**Rpusd4 (Pseudouridylate synthase RPUSD4, mitochondrial) in Mus musculus**

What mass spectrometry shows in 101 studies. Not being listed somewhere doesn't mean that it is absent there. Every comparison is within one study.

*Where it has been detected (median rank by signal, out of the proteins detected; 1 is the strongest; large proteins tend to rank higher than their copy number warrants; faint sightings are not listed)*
- KP-1 cells — rank 940 of 3600 (1 study)
- KPK cells — rank 1400 of 3700 (1 study)
- naive CD4+ T cells — rank 1500 of 4500 (1 study)
- quadriceps muscle — rank 1700 of 4000 (1 study)
- MII oocytes — rank 1900 of 5200 (2 studies, 1700 to 2200)
- hepatoma cells — rank 2600 of 8600 (1 study)
- J774A.1 cells — rank 2300 of 5900 (1 study)
- late 1-cell embryo — rank 2300 of 5200 (2 studies, 2000 to 2600)
- oocytes — rank 2300 of 4800 (2 studies, 2200 to 2500)
- small intestine — rank 2800 of 6900 (1 study)
- RAW264.7 cells — rank 2600 of 5700 (2 studies, 2400 to 2900)
- immortalized bone marrow-derived macrophages — rank 2800 of 5700 (2 studies, 2500 to 3200)
- full-grown oocytes — rank 2500 of 4200 (1 study)
- Hepa 1-6 cells — rank 3400 of 7800 (1 study)
- B16-F10 cells — rank 3400 of 7400 (1 study)
- hepatocytes — rank 3300 of 7100 (2 studies, 3300 to 3400)
- heart — rank 2600 of 4100 (3 studies, 1400 to 3700)
- embryonic stem cells — rank 3200 of 6400 (9 studies, middle half 3100 to 3900)
- Neuro-2a cells — rank 3400 of 7200 (2 studies)
- BMA3.1A7 cells — rank 3000 of 5500 (1 study)
- right ventricle — rank 2900 of 4900 (2 studies, 2400 to 3300)
- cardiomyocytes — rank 3200 of 5800 (2 studies, 2700 to 3600)
- intestinal crypts — rank 2700 of 4100 (1 study)
- heart left ventricle — rank 3000 of 5100 (2 studies, 2700 to 3400)
- left ventricle — rank 2900 of 4800 (2 studies, 2500 to 3400)
- late 2-cell embryo — rank 3100 of 5200 (2 studies, 2600 to 3600)
- B cells — rank 3700 of 7200 (2 studies, 2600 to 4800)
- LM3 cells — rank 3300 of 5800 (1 study)
- Th2 cells — rank 3900 of 7200 (2 studies, 3500 to 4300)
- ML-1 cells — rank 4000 of 7000 (1 study)
- lung adenocarcinoma cells — rank 3600 of 5500 (1 study)
- IMG microglial cells — rank 4200 of 7700 (2 studies, 3600 to 4900)
- mini-oocytes — rank 3800 of 6000 (1 study)
- kidney tubules — rank 3900 of 6100 (2 studies, 3600 to 4200)
- CD8+ T cells — rank 4200 of 7000 (6 studies, 3300 to 4600)
- pluripotent stem cells — rank 4200 of 7000 (1 study)
- mIMCD3 cells — rank 3800 of 5400 (1 study)
- activated B cells — rank 4600 of 7800 (2 studies, 4000 to 5200)
- Ba/F3 cells — rank 4000 of 5700 (1 study)
- kidney — rank 4200 of 6300 (4 studies, 3500 to 7000)
- BV-2 cells — rank 4800 of 8100 (1 study)
- NIH-3T3 cells — rank 4500 of 6800 (1 study)
- splenic red pulp macrophages — rank 4300 of 6400 (1 study)
- neural progenitor cells — rank 4400 of 6300 (1 study)
- anterior presomitic mesoderm — rank 5000 of 7500 (1 study)
- CD4+ T cells — rank 4900 of 7400 (3 studies, 3100 to 5100)
- spermatogonia — rank 4900 of 7300 (1 study)
- posterior presomitic mesoderm — rank 5100 of 7400 (1 study)
- embryonic fibroblasts — rank 5400 of 8000 (6 studies, 3700 to 6100)
- somites — rank 5200 of 7500 (1 study)
- MIN6 cells — rank 5500 of 8300 (1 study)
- pancreas — rank 5400 of 7900 (1 study)
- brown adipose tissue — rank 5500 of 7900 (1 study)
- cortical neurons — rank 5800 of 8600 (1 study)
- striatum — rank 6000 of 8800 (1 study)

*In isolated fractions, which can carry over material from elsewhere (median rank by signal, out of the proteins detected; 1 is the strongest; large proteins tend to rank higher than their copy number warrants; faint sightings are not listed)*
- heart, mitochondria — rank 800 of 3000 (1 study)

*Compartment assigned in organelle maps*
- mitochondrion — liver, E14TG2a cells

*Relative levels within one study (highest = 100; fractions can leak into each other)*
- MII oocytes 100, late 1-cell embryo 74, morula 65, blastocyst 61, down to 8-cell embryo 45
- fractions of 4T1 cells: motile vesicles 100, blebbisomes 85, 2800 g pellet 9, large extracellular vesicles 5, down to small extracellular vesicles 3

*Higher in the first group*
- primary B cells from mouse lymph nodes, activated in culture | LPS + IL-4 stimulation vs naive | 2.7-fold (n=3)
- primary B cells from mouse lymph nodes | activated vs naive | 1.6-fold (n=3)
- FACS-sorted blood progenitor cells from mice | GATA-2 -77 enhancer mutant vs wild type | 1.6-fold (n=3)
- primary CD4+ T cells from mice transduced with an empty vector | CD3/CD28 activation for 24 h vs non-stimulated, empty vector | 1.5-fold (n=4)
- primary CD4+ T cells from mice transduced with an empty vector | CD3/CD28 activation for 48 h vs non-stimulated, empty vector | 1.8-fold (n=4)
- mouse embryonic fibroblasts and early iPSC colonies during reprogramming with Yamanaka factors | CYLD-deficient vs wild-type, day 4 of reprogramming | 1.6-fold (n=3)
- immortalized mouse embryonic fibroblasts | Clpp knockout plus Lonp1 knockdown vs control | quantified only in CLPP KO + LONP1 KD (n=3)
- immortalized mouse embryonic fibroblasts | Lonp1 siRNA knockdown vs non-targeting siRNA, both in Clpp knockout cells | quantified only in CLPP KO + LONP1 KD (n=3)
- epiblast-like cells differentiated for 48 h from mouse J1 embryonic stem cells vs naive mouse J1 embryonic stem cells cultured in 2i/LIF | epiblast-like cells (48 h differentiation) vs naive embryonic stem cells, both wild type | 1.5-fold (n=3)
- mouse embryonic stem cell-derived gastruloids | 48 h vs 0 h | 1.6-fold (n=3)
- mouse embryonic stem cell-derived gastruloids | 72 h vs 0 h | 1.5-fold (n=3)
- intestinal epithelial cells isolated from the colon of mice | wild-type Citrobacter rodentium infection vs uninfected | 1.3-fold (n=2)
- kidney of male mice | ischemia-reperfusion injury vs sham, both on methionine-deprived diet | 1.6-fold (n=3)
- liver of mice | liver-specific Lonp1 knockout vs wild type | 4.3-fold (n=3)
- mouse embryonic fibroblast (MEF) cells | osmotic stress (sucrose 450 mosm/L, 24 h) vs control medium, both mock transfected | 1.9-fold (n=5)
- allograft tumors of mouse melanoma cells grown in C57BL/6 mice | Ndufs4 knockout vs non-targeting control | 1.4-fold (n=4)

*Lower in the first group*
- in vitro activated cytotoxic T lymphocytes from mouse, maintained in IL-2 | Usp30 knockout vs wild type, IL-2 maintained | 2.5-fold (n=4)
- in vitro activated cytotoxic T lymphocytes from mouse, maintained in IL-2 | Usp30 knockout vs wild type, both restimulated with anti-CD3 for 4.5 h | 2-fold (n=4)
- in vitro activated cytotoxic T lymphocytes from mouse, maintained in IL-2 | Usp30 knockout vs wild type, both restimulated with anti-CD3 for 4.5 h plus cycloheximide | 2.7-fold (n=4)
- NP-40 soluble fraction of left ventricles of 14-17 week old mice | Rbm20 R636Q knock-in vs wild type | 1.4-fold (n=6)
- mini-gut organoids grown from mouse Lgr5+ intestinal stem cells in Matrigel | differentiated enterocyte-like state (Wnt inhibition with IWP-2) vs crypt-like state (Wnt stimulation with CHIR99021) | 1.9-fold (n=3)
- mini-gut organoids grown in Matrigel from mouse Lgr5+ intestinal stem cells | differentiated (Wnt inhibition, IWP-2) vs crypt-like (Wnt stimulation, CHIR99021) | 1.7-fold (n=3)
- mouse oocytes and preimplantation embryos | late 2-cell embryo vs late 1-cell embryo | 1.5-fold (n=3)
- oocyte-like cells (mini-oocytes) induced in culture from mouse embryonic stem cells vs fully grown oocytes collected from ovaries of mice | 4F mini-oocytes (day 21) vs in vivo fully grown oocytes | 2.4-fold (n=3)
- mouse RAW264.7 macrophage cells | heat stress vs control | 2.2-fold (n=3)
- RAW264.7-Dox-Cas9 mouse macrophage cells with Cas9 induced by doxycycline | Psmb7 knockout vs ROSA control knockout, both stimulated with LPS | 1.7-fold (n=3)
- right ventricle of mice | Pkp2 conditional knockout vs control | 1.6-fold (n=5)
- sorted male germ cells from mouse testis | early diplotene vs late pachytene spermatocytes | quantified only in Late pachytene (n=3)

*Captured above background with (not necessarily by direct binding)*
- RNA-bound peptides from brain cells of 12-week-old wild-type and R6/2 Huntington's disease model mice | UV cross-linked vs non-cross-linked, wild type | quantified only in WT UV (n=5)
- RNA-bound peptides from brain cells of 12-week-old wild-type and R6/2 Huntington's disease model mice | UV cross-linked vs non-cross-linked, R6/2 model | quantified only in HD UV (n=5)
- anti-FLAG pull-downs from crude mitochondria of colon of 13-week-old mice | Tfam-FLAG vs wild-type anti-FLAG pull-down, high-salt buffer | quantified only in FLAG high salt (n=4)
- antibody-guided proximity-labeling pull-downs from mouse RAW264.7 macrophage cells | SSBP1 antibody vs PABPC1 antibody | 2.6-fold (n=3)
- streptavidin pull-downs of biotinylated proteins from mouse RAW264.7 macrophage cells expressing TurboID | TurboID-TTP pull-down vs TurboID alone, both after epoxomicin for 4 h | 2.4-fold (n=3)

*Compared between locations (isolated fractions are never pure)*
- extracellular vesicles from mouse 4T1 breast cancer cells | MoVes vs small EVs | 26-fold higher (n=3)
- extracellular vesicles from mouse 4T1 breast cancer cells | MoVes vs large EVs | 18-fold higher (n=3)